== Chaetomium thermophilum CTHT_0036250, Ergosterol biosynthetic protein 28 ==

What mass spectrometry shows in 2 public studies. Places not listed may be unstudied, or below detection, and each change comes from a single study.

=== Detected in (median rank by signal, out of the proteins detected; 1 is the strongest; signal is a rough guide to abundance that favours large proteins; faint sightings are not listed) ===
* mycelium: rank 2200 of 3700 (1 study)

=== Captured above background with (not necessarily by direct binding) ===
* SND3-TwinStrep/CCDC47-FLAG pull-down vs wild-type control pull-down [anti-FLAG pull-downs from Chaetomium thermophilum membranes]: 2.3x (n=4)
* SND3-TwinStrep/CCDC47-FLAG pull-down vs wild-type control pull-down, both in the ribosome-pellet fraction [ribosome-pellet fraction of anti-FLAG pull-downs from Chaetomium thermophilum membranes]: quantified only in SND3/CCDC47 pellet (n=4)